## Caenorhabditis elegans mfn-1, Mitoferrin

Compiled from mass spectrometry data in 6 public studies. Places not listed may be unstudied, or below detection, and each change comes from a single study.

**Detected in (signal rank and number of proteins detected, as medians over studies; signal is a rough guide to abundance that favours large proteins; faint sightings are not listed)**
L4 larva	rank 3000 of 6000 (1 study)
whole body	rank 3100 of 5200 (5 studies, 2400 to 3400)
whole organism	rank 3600 of 5300 (1 study)